Title: Proteome of tamoxifen-resistant versus parental MCF7 breast cancer cells (rows 1–197 of 1779)

Tamoxifen-resistant (TAMR) MCF7 cells were derived from this estrogen receptor-positive breast cancer line by long-term culture in 4-hydroxytamoxifen, the active metabolite of tamoxifen that blocks estrogen receptor signalling. TAMR and parental cells were both serum-starved for 24 hours and left unstimulated before whole-cell proteomes were compared.

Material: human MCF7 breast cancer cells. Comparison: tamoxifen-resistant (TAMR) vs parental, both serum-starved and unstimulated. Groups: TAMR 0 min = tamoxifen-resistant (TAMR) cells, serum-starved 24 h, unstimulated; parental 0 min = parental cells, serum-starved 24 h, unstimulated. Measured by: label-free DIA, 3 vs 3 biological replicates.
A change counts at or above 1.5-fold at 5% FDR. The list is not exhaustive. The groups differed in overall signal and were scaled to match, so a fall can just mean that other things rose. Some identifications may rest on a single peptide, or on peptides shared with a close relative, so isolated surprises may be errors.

Of 7410 proteins compared, 745 were higher and 1034 lower in “TAMR 0 min” than in “parental 0 min”.

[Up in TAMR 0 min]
Gene	Description	Fold	Same direction in
L1CAM	Neural cell adhesion molecule L1	22x	3/3
TSC22D3	TSC22 domain family protein 3	19x	3/3
TNS3	Tensin-3	14x	3/3
NFIX	Nuclear factor 1 X-type	13x	3/3
TAGLN	Transgelin	12x	3/3
OPHN1	Oligophrenin-1	12x	3/3
BCL6	B-cell lymphoma 6 protein	11x	3/3
LRRC58	Leucine-rich repeat-containing protein 58	9.4x	3/3
RIT1	GTP-binding protein Rit1	8.8x	3/3
SH3BGRL2	SH3 domain-binding glutamic acid-rich-like protein 2	8.7x	3/3
PLEKHF1	Pleckstrin homology domain-containing family F member 1	8.1x	3/3
ANXA11	Annexin A11	7.8x	3/3
CENPV	Centromere protein V	7.3x	3/3
PCDH1	Protocadherin-1	7x	3/3
TTC9	Tetratricopeptide repeat protein 9A	6.6x	3/3
MTUS1	Microtubule-associated tumor suppressor 1	6.3x	3/3
CLDN1	Claudin-1	6.1x	3/3
FLNA	Filamin-A	6.1x	3/3
CNNM1	Metal transporter CNNM1	5.7x	3/3
ENO2	Gamma-enolase	5.7x	3/3
FBP2	Fructose-1,6-bisphosphatase isozyme 2	5.4x	3/3
NRP1	Neuropilin-1	5.2x	3/3
FAM107B	Protein FAM107B	5.2x	3/3
GLO1	Lactoylglutathione lyase	5.1x	3/3
MAFG	Transcription factor MafG	5.1x	3/3
PPT1	Palmitoyl-protein thioesterase 1	5x	3/3
ANXA4	Annexin A4	4.9x	3/3
PACSIN1	Protein kinase C and casein kinase substrate in neurons protein 1	4.8x	3/3
AGR2	Anterior gradient protein 2 homolog	4.8x	3/3
EEF1A2	Elongation factor 1-alpha 2	4.8x	3/3
SLCO4A1	Solute carrier organic anion transporter family member 4A1	4.8x	3/3
TSPO	Translocator protein	4.7x	3/3
MBOAT2	Membrane-bound glycerophospholipid O-acyltransferase 2	4.6x	3/3
PROSER2	Proline and serine-rich protein 2	4.5x	3/3
FAM204A	Protein FAM204A	4.5x	2/2
MCF2L	Guanine nucleotide exchange factor DBS	4.5x	3/3
CAB39L	Calcium-binding protein 39-like	4.4x	3/3
NCAM2	Neural cell adhesion molecule 2	4.3x	3/3
FBP1	Fructose-1,6-bisphosphatase 1	4.3x	3/3
SLC38A2	Sodium-coupled neutral amino acid symporter 2	4.2x	3/3
APC2	Adenomatous polyposis coli protein 2	4.2x	2/2
LIMA1	LIM domain and actin-binding protein 1	4x	3/3
TEAD3	Transcriptional enhancer factor TEF-5	4x	3/3
LPCAT3	Lysophospholipid acyltransferase 5	4x	3/3
TPM4	Tropomyosin alpha-4 chain	3.9x	3/3
ABCC5	ATP-binding cassette sub-family C member 5	3.9x	3/3
SYNGR1	Synaptogyrin-1	3.9x	3/3
RAB20	Ras-related protein Rab-20	3.9x	3/3
ABHD17C	Alpha/beta hydrolase domain-containing protein 17C	3.9x	3/3
PTPRJ	Receptor-type tyrosine-protein phosphatase eta	3.8x	3/3
MECP2	Methyl-CpG-binding protein 2	3.7x	3/3
ABCC4	ATP-binding cassette sub-family C member 4	3.7x	3/3
DBN1	Drebrin	3.7x	3/3
REEP5	Receptor expression-enhancing protein 5	3.6x	3/3
MYO1B	Unconventional myosin-Ib	3.6x	3/3

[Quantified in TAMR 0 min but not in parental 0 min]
Gene	Name	Replicates detected
SNCG	Gamma-synuclein	3/3
CPM	Carboxypeptidase M	3/3
PIP5K1B	Phosphatidylinositol 4-phosphate 5-kinase type-1 beta	3/3
CRYM	Ketimine reductase mu-crystallin	3/3
PLEKHS1	Pleckstrin homology domain-containing family S member 1	3/3
ACSL4	Long-chain-fatty-acid--CoA ligase 4	3/3
FGD3	FYVE, RhoGEF and PH domain-containing protein 3	3/3
VAT1L	Synaptic vesicle membrane protein VAT-1 homolog-like	3/3
AKR1C1	Aldo-keto reductase family 1 member C1	3/3
RTN1	Reticulon-1	3/3
SLFN5	Schlafen family member 5	3/3
RBMS1	RNA-binding motif, single-stranded-interacting protein 1	3/3
RAB30	Ras-related protein Rab-30	3/3
LIMK1	LIM domain kinase 1	3/3
PTGS1	Prostaglandin G/H synthase 1	3/3
LRATD1	Protein LRATD1	3/3
ST3GAL1	CMP-N-acetylneuraminate-beta-galactosamide-alpha-2,3-sialyltransferase 1	3/3
BCAS1	Breast carcinoma-amplified sequence 1	3/3
HOXC13	Homeobox protein Hox-C13	3/3
CARMIL2	Capping protein, Arp2/3 and myosin-I linker protein 2	3/3
TGFB2	Transforming growth factor beta-2 proprotein	3/3
AKR1D1	Aldo-keto reductase family 1 member D1	3/3
EFEMP1	EGF-containing fibulin-like extracellular matrix protein 1	3/3
MICB	MHC class I polypeptide-related sequence B	3/3
CLCN2	Chloride channel protein 2	3/3
MAPK12	Mitogen-activated protein kinase 12	3/3
LRP2	Low-density lipoprotein receptor-related protein 2	3/3
MICA	MHC class I polypeptide-related sequence A	3/3
HCAR1	Hydroxycarboxylic acid receptor 1	3/3
PCDH17	Protocadherin-17	3/3

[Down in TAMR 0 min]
Gene	Protein name	Fold	Same direction in
ARMCX2	Armadillo repeat-containing X-linked protein 2	25x	2/2
KYNU	Kynureninase	21x	3/3
PPM1E	Protein phosphatase 1E	19x	2/2
SLC26A2	Sulfate transporter	16x	3/3
ASS1	Argininosuccinate synthase	15x	3/3
MOCS2	Molybdopterin synthase catalytic subunit	14x	3/3
FDFT1	Squalene synthase	13x	3/3
CLIC3	Chloride intracellular channel protein 3	13x	3/3
TUBB3	Tubulin beta-3 chain	13x	3/3
ARHGEF10L	Rho guanine nucleotide exchange factor 10-like protein	12x	2/2
CYP1B1	Cytochrome P450 1B1	12x	3/3
HNMT	Histamine N-methyltransferase	11x	3/3
POF1B	Protein POF1B	11x	3/3
CA8	Carbonic anhydrase-related protein	9.7x	3/3
HSPB8	Heat shock protein beta-8	9.3x	3/3
WASF3	Actin-binding protein WASF3	8.2x	3/3
IFITM3	Interferon-induced transmembrane protein 3	8.2x	3/3
CCND1	G1/S-specific cyclin-D1	8.1x	3/3
CA12	Carbonic anhydrase 12	8x	3/3
S100A14	Protein S100-A14	7.9x	3/3
LGALS1	Galectin-1	7.7x	3/3
TXNIP	Thioredoxin-interacting protein	7.5x	3/3
TENM3	Teneurin-3	7.5x	2/2
CELSR2	Cadherin EGF LAG seven-pass G-type receptor 2	7.4x	3/3
SMPDL3B	Acid sphingomyelinase-like phosphodiesterase 3b	7.3x	3/3
TRPC4AP	Short transient receptor potential channel 4-associated protein	6.8x	2/2
SDSL	Serine dehydratase-like	6.8x	3/3
TTYH3	Protein tweety homolog 3	6.7x	3/3
TTC39A	Tetratricopeptide repeat protein 39A	6.7x	3/3
SCD	Stearoyl-CoA desaturase	6.3x	3/3
ANXA9	Annexin A9	6x	2/2
MRFAP1L2	MORF4 family associated protein 1 like 2	6x	3/3
SLC7A5	Large neutral amino acids transporter small subunit 1	6x	3/3
DHRS2	Dehydrogenase/reductase SDR family member 2, mitochondrial	6x	3/3
CA2	Carbonic anhydrase 2	5.9x	3/3
ANXA1	Annexin A1	5.9x	2/2
BAIAP2L1	BAR/IMD domain-containing adapter protein 2-like 1	5.9x	3/3
EEIG2	EEIG family member 2	5.8x	3/3
N4BP3	NEDD4-binding protein 3	5.8x	3/3
ITGA2	Integrin alpha-2	5.8x	3/3
PLOD2	Procollagen-lysine,2-oxoglutarate 5-dioxygenase 2	5.7x	3/3
ZNF8	Zinc finger protein 8	5.6x	3/3
CORO1A	Coronin-1A	5.5x	3/3
PCLAF	PCNA-associated factor	5.4x	3/3
OGDHL	2-oxoglutarate dehydrogenase-like, mitochondrial	5.4x	2/2
CDV3	Protein CDV3 homolog	5.2x	3/3
AP1S2	AP-1 complex subunit sigma-2	5.1x	3/3
ARMC9	LisH domain-containing protein ARMC9	5.1x	3/3
SEMA4C	Semaphorin-4C	5.1x	3/3
ECI2	Enoyl-CoA delta isomerase 2	5.1x	3/3
HSPA12A	Heat shock 70 kDa protein 12A	5.1x	2/2
RIGI	Antiviral innate immune response receptor RIG-I	4.9x	3/3
MAN1A1	Mannosyl-oligosaccharide 1,2-alpha-mannosidase IA	4.9x	2/2
APBB2	Amyloid beta precursor protein binding family B member 2	4.8x	3/3
NECTIN4	Nectin-4	4.7x	3/3
PNMA1	Paraneoplastic antigen Ma1	4.6x	2/2

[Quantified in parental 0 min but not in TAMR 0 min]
Gene	Protein name	Replicates detected
RIN1	Ras and Rab interactor 1	3/3
S100A8	Protein S100-A8	3/3
GREB1	Protein GREB1	3/3
PRUNE2	Protein prune homolog 2	3/3
SUSD2	Sushi domain-containing protein 2	3/3
NOS1AP	Carboxyl-terminal PDZ ligand of neuronal nitric oxide synthase protein	3/3
TFF1	Trefoil factor 1	3/3
LRRC31	Leucine-rich repeat-containing protein 31	3/3
PKIB	cAMP-dependent protein kinase inhibitor beta	3/3
DNASE1L2	Deoxyribonuclease-1-like 2	3/3
PLCD3	1-phosphatidylinositol 4,5-bisphosphate phosphodiesterase delta-3	3/3
VASN	Vasorin	3/3
MGP	Matrix Gla protein	3/3
ZNF518A	Zinc finger protein 518A	3/3
PDLIM3	PDZ and LIM domain protein 3	3/3
NPY1R	Neuropeptide Y receptor type 1	3/3
ATP6V0A4	V-type proton ATPase 116 kDa subunit a 4	3/3
IMUP	Immortalization up-regulated protein	3/3
CLGN	Calmegin	3/3
EGR3	Early growth response protein 3	3/3
GCHFR	GTP cyclohydrolase 1 feedback regulatory protein	3/3
TIMP1	Metalloproteinase inhibitor 1	3/3
MAOB	Amine oxidase [flavin-containing] B	3/3
GAL3ST2	Galactose-3-O-sulfotransferase 2	3/3
GDPD3	Lysophospholipase D GDPD3	3/3
GNB4	Guanine nucleotide-binding protein subunit beta-4	3/3
SLCO4C1	Solute carrier organic anion transporter family member 4C1	3/3
CEBPB	CCAAT/enhancer-binding protein beta	3/3
HPGD	15-hydroxyprostaglandin dehydrogenase [NAD(+)]	3/3
C1orf226	Uncharacterized protein C1orf226	3/3
STMN3	Stathmin-3	3/3
FABP3	Fatty acid-binding protein, heart	3/3
ATP6V1B1	V-type proton ATPase subunit B, kidney isoform	3/3
UNC13D	Protein unc-13 homolog D	3/3
RASSF2	Ras association domain-containing protein 2	3/3
UBE3B	Ubiquitin-protein ligase E3B	3/3
CYREN	Cell cycle regulator of non-homologous end joining	3/3
SMC1B	Structural maintenance of chromosomes protein 1B	3/3
POLD4	DNA polymerase delta subunit 4	3/3
ATOH8	Transcription factor ATOH8	3/3
FHL1	Four and a half LIM domains protein 1	3/3
MID1IP1	Mid1-interacting protein 1	3/3
IQGAP2	Ras GTPase-activating-like protein IQGAP2	3/3
PHLDA2	Pleckstrin homology-like domain family A member 2	3/3
DNALI1	Axonemal dynein light intermediate polypeptide 1	3/3
UPK3BL1/UPK3BL2	Uroplakin-3b-like protein 1	3/3
PIMREG	Protein PIMREG	3/3
FHL3	Four and a half LIM domains protein 3	3/3
SGK3	Serine/threonine-protein kinase Sgk3	3/3
TSKU	Tsukushi	3/3
TSPAN4	Tetraspanin-4	3/3
SEC14L4	SEC14-like protein 4	3/3
TNK2	Activated CDC42 kinase 1	3/3
RERG	Ras-related and estrogen-regulated growth inhibitor	3/3
DOK7	Protein Dok-7	3/3
ADSS1	Adenylosuccinate synthetase isozyme 1	3/3

The estrogen-induced proteins GREB1 and TFF1 are not detected in TAMR cells and cyclin D1 is about eight-fold lower, in line with continued blockade of the estrogen receptor. L1CAM, tensin-3 and transgelin are among the proteins most raised in the resistant cells. The line arose through long-term selection, so some differences may reflect drift in culture.